# Proteins co-purifying with the non-cleavable G74V FUBI-eS30 mutant versus a GFP control in human HEK293 cells (rows 1–131 of 262)

The FAU gene encodes ribosomal protein eS30 fused to the ubiquitin-like protein FUBI, which is normally removed after its terminal glycine. A glycine-to-valine change at position 74 prevents this cleavage. The C-terminally Strep II-HA-tagged mutant was induced with tetracycline in HEK293 Flp-In T-REx cells and purified on StrepTactin beads, and a Strep-HA-tagged GFP line handled the same way serves as the background control.

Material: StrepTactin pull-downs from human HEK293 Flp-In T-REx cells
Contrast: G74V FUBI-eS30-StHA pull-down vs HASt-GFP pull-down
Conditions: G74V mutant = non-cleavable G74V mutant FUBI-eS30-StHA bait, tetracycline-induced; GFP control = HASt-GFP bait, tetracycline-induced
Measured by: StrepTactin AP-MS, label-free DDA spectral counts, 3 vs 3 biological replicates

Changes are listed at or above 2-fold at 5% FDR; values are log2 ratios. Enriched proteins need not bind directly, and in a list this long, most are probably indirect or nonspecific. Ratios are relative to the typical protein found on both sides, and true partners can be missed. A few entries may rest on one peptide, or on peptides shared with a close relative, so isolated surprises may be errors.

Of 2021 proteins compared, 262 were enriched.

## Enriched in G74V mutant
{"Gene name": "SND1", "Description": "Staphylococcal nuclease domain-containing protein 1", "Log2 ratio": "+5.8", "Consistent replicates": "3/3"}
{"Gene name": "RPS13", "Description": "Small ribosomal subunit protein uS15", "Log2 ratio": "+4.4", "Consistent replicates": "3/3"}
{"Gene name": "FARSB", "Description": "Phenylalanine--tRNA ligase beta subunit", "Log2 ratio": "+4.4", "Consistent replicates": "3/3"}
{"Gene name": "MYBBP1A", "Description": "Myb-binding protein 1A", "Log2 ratio": "+4.2", "Consistent replicates": "3/3"}
{"Gene name": "ILF3", "Description": "Interleukin enhancer-binding factor 3", "Log2 ratio": "+4.0", "Consistent replicates": "3/3"}
{"Gene name": "FUBIeS30", "Description": "40S ribosomal protein S30", "Log2 ratio": "+4.0", "Consistent replicates": "3/3"}
{"Gene name": "LRRC59", "Description": "Leucine-rich repeat-containing protein 59", "Log2 ratio": "+3.9", "Consistent replicates": "3/3"}
{"Gene name": "EBNA1BP2", "Description": "Probable rRNA-processing protein EBP2", "Log2 ratio": "+3.9", "Consistent replicates": "3/3"}
{"Gene name": "RPL32", "Description": "Large ribosomal subunit protein eL32", "Log2 ratio": "+3.9", "Consistent replicates": "3/3"}
{"Gene name": "EIF3A", "Description": "Eukaryotic translation initiation factor 3 subunit A", "Log2 ratio": "+3.8", "Consistent replicates": "3/3"}
{"Gene name": "CKAP4", "Description": "Cytoskeleton-associated protein 4", "Log2 ratio": "+3.7", "Consistent replicates": "3/3"}
{"Gene name": "RPS17", "Description": "Small ribosomal subunit protein eS17", "Log2 ratio": "+3.7", "Consistent replicates": "3/3"}
{"Gene name": "STAU1", "Description": "Double-stranded RNA-binding protein Staufen homolog 1", "Log2 ratio": "+3.7", "Consistent replicates": "3/3"}
{"Gene name": "CCDC124", "Description": "Coiled-coil domain-containing protein 124", "Log2 ratio": "+3.6", "Consistent replicates": "3/3"}
{"Gene name": "DDX5", "Description": "Probable ATP-dependent RNA helicase DDX5", "Log2 ratio": "+3.6", "Consistent replicates": "3/3"}
{"Gene name": "RPS9", "Description": "Small ribosomal subunit protein uS4", "Log2 ratio": "+3.5", "Consistent replicates": "3/3"}
{"Gene name": "RPS27A", "Description": "Ubiquitin-ribosomal protein eS31 fusion protein", "Log2 ratio": "+3.5", "Consistent replicates": "3/3"}
{"Gene name": "RPL35A", "Description": "Large ribosomal subunit protein eL33", "Log2 ratio": "+3.5", "Consistent replicates": "3/3"}
{"Gene name": "XRCC6", "Description": "X-ray repair cross-complementing protein 6", "Log2 ratio": "+3.5", "Consistent replicates": "3/3"}
{"Gene name": "DDX50", "Description": "ATP-dependent RNA helicase DDX50", "Log2 ratio": "+3.5", "Consistent replicates": "3/3"}
{"Gene name": "RPL35", "Description": "Large ribosomal subunit protein uL29", "Log2 ratio": "+3.3", "Consistent replicates": "3/3"}
{"Gene name": "RPS25", "Description": "Small ribosomal subunit protein eS25", "Log2 ratio": "+3.1", "Consistent replicates": "3/3"}
{"Gene name": "RPL3", "Description": "Large ribosomal subunit protein uL3", "Log2 ratio": "+3.1", "Consistent replicates": "3/3"}
{"Gene name": "RBM4", "Description": "RNA-binding protein 4", "Log2 ratio": "+3.1", "Consistent replicates": "3/3"}
{"Gene name": "DDX24", "Description": "ATP-dependent RNA helicase DDX24", "Log2 ratio": "+2.9", "Consistent replicates": "3/3"}
{"Gene name": "RACK1", "Description": "Small ribosomal subunit protein RACK1", "Log2 ratio": "+2.9", "Consistent replicates": "3/3"}
{"Gene name": "HNRNPR", "Description": "Heterogeneous nuclear ribonucleoprotein R", "Log2 ratio": "+2.9", "Consistent replicates": "3/3"}
{"Gene name": "RPS3", "Description": "Small ribosomal subunit protein uS3", "Log2 ratio": "+2.7", "Consistent replicates": "3/3"}
{"Gene name": "RPS4X", "Description": "Small ribosomal subunit protein eS4, X isoform", "Log2 ratio": "+2.7", "Consistent replicates": "3/3"}
{"Gene name": "RPS11", "Description": "Small ribosomal subunit protein uS17", "Log2 ratio": "+2.6", "Consistent replicates": "3/3"}
{"Gene name": "NPM1", "Description": "Nucleophosmin", "Log2 ratio": "+2.5", "Consistent replicates": "3/3"}
{"Gene name": "DHX9", "Description": "ATP-dependent RNA helicase A", "Log2 ratio": "+2.5", "Consistent replicates": "3/3"}
{"Gene name": "RPS23", "Description": "Small ribosomal subunit protein uS12", "Log2 ratio": "+2.5", "Consistent replicates": "3/3"}
{"Gene name": "RPS16", "Description": "Small ribosomal subunit protein uS9", "Log2 ratio": "+2.5", "Consistent replicates": "3/3"}
{"Gene name": "WDR77", "Description": "Methylosome protein WDR77", "Log2 ratio": "+2.4", "Consistent replicates": "3/3"}
{"Gene name": "RPS6", "Description": "Small ribosomal subunit protein eS6", "Log2 ratio": "+2.4", "Consistent replicates": "3/3"}
{"Gene name": "RPS10", "Description": "Small ribosomal subunit protein eS10", "Log2 ratio": "+2.4", "Consistent replicates": "3/3"}
{"Gene name": "RPS24", "Description": "Small ribosomal subunit protein eS24", "Log2 ratio": "+2.2", "Consistent replicates": "3/3"}
{"Gene name": "RPL18A", "Description": "Large ribosomal subunit protein eL20", "Log2 ratio": "+2.2", "Consistent replicates": "3/3"}
{"Gene name": "RPL29", "Description": "Large ribosomal subunit protein eL29", "Log2 ratio": "+2.0", "Consistent replicates": "3/3"}
{"Gene name": "SERBP1", "Description": "SERPINE1 mRNA-binding protein 1", "Log2 ratio": "+2.0", "Consistent replicates": "3/3"}
{"Gene name": "RPN1", "Description": "Dolichyl-diphosphooligosaccharide--protein glycosyltransferase subunit 1", "Log2 ratio": "+2.0", "Consistent replicates": "3/3"}
{"Gene name": "RPS21", "Description": "Small ribosomal subunit protein eS21", "Log2 ratio": "+2.0", "Consistent replicates": "3/3"}
{"Gene name": "EPRS1", "Description": "Bifunctional glutamate/proline--tRNA ligase", "Log2 ratio": "+1.9", "Consistent replicates": "3/3"}
{"Gene name": "RPS5", "Description": "Small ribosomal subunit protein uS7", "Log2 ratio": "+1.8", "Consistent replicates": "3/3"}
{"Gene name": "RPS19", "Description": "Small ribosomal subunit protein eS19", "Log2 ratio": "+1.8", "Consistent replicates": "3/3"}
{"Gene name": "RPL5", "Description": "Large ribosomal subunit protein uL18", "Log2 ratio": "+1.8", "Consistent replicates": "3/3"}
{"Gene name": "RPL14", "Description": "Large ribosomal subunit protein eL14", "Log2 ratio": "+1.7", "Consistent replicates": "3/3"}
{"Gene name": "RPL9", "Description": "Large ribosomal subunit protein uL6", "Log2 ratio": "+1.7", "Consistent replicates": "3/3"}
{"Gene name": "RPS3A", "Description": "Small ribosomal subunit protein eS1", "Log2 ratio": "+1.7", "Consistent replicates": "3/3"}
{"Gene name": "NCL", "Description": "Nucleolin", "Log2 ratio": "+1.6", "Consistent replicates": "3/3"}
{"Gene name": "RPS2", "Description": "Small ribosomal subunit protein uS5", "Log2 ratio": "+1.4", "Consistent replicates": "3/3"}
{"Gene name": "EEF2", "Description": "Elongation factor 2", "Log2 ratio": "+1.3", "Consistent replicates": "3/3"}
{"Gene name": "RPS8", "Description": "Small ribosomal subunit protein eS8", "Log2 ratio": "+1.1", "Consistent replicates": "3/3"}

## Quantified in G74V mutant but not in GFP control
{"Gene": "TSR1", "Name": "Pre-rRNA-processing protein TSR1 homolog", "Replicates detected": "3/3"}
{"Gene": "LRRC47", "Name": "Leucine-rich repeat-containing protein 47", "Replicates detected": "3/3"}
{"Gene": "RRP12", "Name": "RRP12-like protein", "Replicates detected": "3/3"}
{"Gene": "HDLBP", "Name": "Vigilin", "Replicates detected": "3/3"}
{"Gene": "IPO5", "Name": "Importin-5", "Replicates detected": "3/3"}
{"Gene": "BYSL", "Name": "Bystin", "Replicates detected": "3/3"}
{"Gene": "DDX21", "Name": "Nucleolar RNA helicase 2", "Replicates detected": "3/3"}
{"Gene": "NOB1", "Name": "RNA-binding protein NOB1", "Replicates detected": "3/3"}
{"Gene": "USP16", "Name": "Ubiquitin carboxyl-terminal hydrolase 16", "Replicates detected": "3/3"}
{"Gene": "RIOK1", "Name": "Serine/threonine-protein kinase RIO1", "Replicates detected": "3/3"}
{"Gene": "LTV1", "Name": "Protein LTV1 homolog", "Replicates detected": "3/3"}
{"Gene": "PNO1", "Name": "RNA-binding protein PNO1", "Replicates detected": "3/3"}
{"Gene": "RIOK2", "Name": "Serine/threonine-protein kinase RIO2", "Replicates detected": "3/3"}
{"Gene": "DDX1", "Name": "ATP-dependent RNA helicase DDX1", "Replicates detected": "3/3"}
{"Gene": "RPS18", "Name": "Small ribosomal subunit protein uS13", "Replicates detected": "3/3"}
{"Gene": "PARN", "Name": "Poly(A)-specific ribonuclease PARN", "Replicates detected": "3/3"}
{"Gene": "LYAR", "Name": "Cell growth-regulating nucleolar protein", "Replicates detected": "3/3"}
{"Gene": "PRMT5", "Name": "Protein arginine N-methyltransferase 5", "Replicates detected": "3/3"}
{"Gene": "PARP1", "Name": "Poly [ADP-ribose] polymerase 1", "Replicates detected": "3/3"}
{"Gene": "GNL3", "Name": "Guanine nucleotide-binding protein-like 3", "Replicates detected": "3/3"}
{"Gene": "PA2G4", "Name": "Proliferation-associated protein 2G4", "Replicates detected": "3/3"}
{"Gene": "IFRD1", "Name": "Interferon-related developmental regulator 1", "Replicates detected": "3/3"}
{"Gene": "UTP14A", "Name": "U3 small nucleolar RNA-associated protein 14 homolog A", "Replicates detected": "3/3"}
{"Gene": "NSUN2", "Name": "RNA cytosine C(5)-methyltransferase NSUN2", "Replicates detected": "3/3"}
{"Gene": "NOP14", "Name": "Nucleolar protein 14", "Replicates detected": "3/3"}
{"Gene": "DHX30", "Name": "ATP-dependent RNA helicase DHX30", "Replicates detected": "3/3"}
{"Gene": "RPS15A", "Name": "Small ribosomal subunit protein uS8", "Replicates detected": "3/3"}
{"Gene": "RPL28", "Name": "Large ribosomal subunit protein eL28", "Replicates detected": "3/3"}
{"Gene": "SLX9", "Name": "Ribosome biogenesis protein SLX9 homolog", "Replicates detected": "3/3"}
{"Gene": "GTPBP4", "Name": "GTP-binding protein 4", "Replicates detected": "3/3"}
{"Gene": "MTDH", "Name": "Protein LYRIC", "Replicates detected": "3/3"}
{"Gene": "RPL13A", "Name": "Large ribosomal subunit protein uL13", "Replicates detected": "3/3"}
{"Gene": "DHX57", "Name": "Putative ATP-dependent RNA helicase DHX57", "Replicates detected": "3/3"}
{"Gene": "NAT10", "Name": "RNA cytidine acetyltransferase", "Replicates detected": "3/3"}
{"Gene": "DHX37", "Name": "Probable ATP-dependent RNA helicase DHX37", "Replicates detected": "3/3"}
{"Gene": "KRR1", "Name": "KRR1 small subunit processome component homolog", "Replicates detected": "3/3"}
{"Gene": "FARSA", "Name": "Phenylalanine--tRNA ligase alpha subunit", "Replicates detected": "3/3"}
{"Gene": "LARP1", "Name": "La-related protein 1", "Replicates detected": "3/3"}
{"Gene": "RSL1D1", "Name": "Ribosomal L1 domain-containing protein 1", "Replicates detected": "3/3"}
{"Gene": "PRPF19", "Name": "Pre-mRNA-processing factor 19", "Replicates detected": "3/3"}
{"Gene": "RTCB", "Name": "RNA-splicing ligase RtcB homolog", "Replicates detected": "3/3"}
{"Gene": "CDC5L", "Name": "Cell division cycle 5-like protein", "Replicates detected": "3/3"}
{"Gene": "RRP1B", "Name": "Ribosomal RNA processing protein 1 homolog B", "Replicates detected": "3/3"}
{"Gene": "CKAP5", "Name": "Cytoskeleton-associated protein 5", "Replicates detected": "3/3"}
{"Gene": "SUPV3L1", "Name": "ATP-dependent RNA helicase SUPV3L1, mitochondrial", "Replicates detected": "3/3"}
{"Gene": "MKI67", "Name": "Proliferation marker protein Ki-67", "Replicates detected": "3/3"}
{"Gene": "RTRAF", "Name": "RNA transcription, translation and transport factor protein", "Replicates detected": "3/3"}
{"Gene": "RBM28", "Name": "RNA-binding protein 28", "Replicates detected": "3/3"}
{"Gene": "PRRC2C", "Name": "Protein PRRC2C", "Replicates detected": "3/3"}
{"Gene": "DIMT1", "Name": "Dimethyladenosine transferase", "Replicates detected": "3/3"}
{"Gene": "FTSJ3", "Name": "pre-rRNA 2'-O-ribose RNA methyltransferase FTSJ3", "Replicates detected": "3/3"}
{"Gene": "PYM1", "Name": "Partner of Y14 and mago", "Replicates detected": "3/3"}
{"Gene": "NOC4L", "Name": "Nucleolar complex protein 4 homolog", "Replicates detected": "3/3"}
{"Gene": "ZC3HAV1", "Name": "Zinc finger CCCH-type antiviral protein 1", "Replicates detected": "3/3"}
{"Gene": "RPS15", "Name": "Small ribosomal subunit protein uS19", "Replicates detected": "3/3"}
{"Gene": "RIOK3", "Name": "Serine/threonine-protein kinase RIO3", "Replicates detected": "3/3"}
{"Gene": "BRIX1", "Name": "Ribosome biogenesis protein BRX1 homolog", "Replicates detected": "3/3"}
{"Gene": "NOP2", "Name": "28S rRNA (cytosine(4447)-C(5))-methyltransferase", "Replicates detected": "3/3"}
{"Gene": "NKRF", "Name": "NF-kappa-B-repressing factor", "Replicates detected": "3/3"}
{"Gene": "YTHDC2", "Name": "3'-5' RNA helicase YTHDC2", "Replicates detected": "3/3"}
{"Gene": "SKIC2", "Name": "Superkiller complex protein 2", "Replicates detected": "3/3"}
{"Gene": "SKIC3", "Name": "Superkiller complex protein 3", "Replicates detected": "3/3"}
{"Gene": "NAP1L1", "Name": "Nucleosome assembly protein 1-like 1", "Replicates detected": "3/3"}
{"Gene": "GNL2", "Name": "Nucleolar GTP-binding protein 2", "Replicates detected": "3/3"}
{"Gene": "EDF1", "Name": "Endothelial differentiation-related factor 1", "Replicates detected": "3/3"}
{"Gene": "XRN2", "Name": "5'-3' exoribonuclease 2", "Replicates detected": "3/3"}
{"Gene": "TRMT2A", "Name": "tRNA (uracil-5-)-methyltransferase homolog A", "Replicates detected": "3/3"}
{"Gene": "ZNF622", "Name": "Cytoplasmic 60S subunit biogenesis factor ZNF622", "Replicates detected": "3/3"}
{"Gene": "LARP4B", "Name": "La-related protein 4B", "Replicates detected": "3/3"}
{"Gene": "FBL", "Name": "rRNA 2'-O-methyltransferase fibrillarin", "Replicates detected": "3/3"}
{"Gene": "ABCF2", "Name": "ATP-binding cassette sub-family F member 2", "Replicates detected": "3/3"}
{"Gene": "TRMT1L", "Name": "tRNA (guanine(27)-N(2))-dimethyltransferase", "Replicates detected": "3/3"}
{"Gene": "SSB", "Name": "Lupus La protein", "Replicates detected": "3/3"}
{"Gene": "SRPK1", "Name": "SRSF protein kinase 1", "Replicates detected": "3/3"}
{"Gene": "POP1", "Name": "Ribonucleases P/MRP protein subunit POP1", "Replicates detected": "3/3"}
{"Gene": "MTREX", "Name": "Exosome RNA helicase MTR4", "Replicates detected": "3/3"}
{"Gene": "GNL3L", "Name": "Guanine nucleotide-binding protein-like 3-like protein", "Replicates detected": "3/3"}

Ribosomal proteins, eIF3A, SND1 and other RNA-binding proteins rise strongly with the bait. TSR1, LTV1, NOB1, PNO1 and the kinases RIOK1 and RIOK2 were detected only with the bait, not with the GFP control; all of these act in late maturation of the 40S subunit.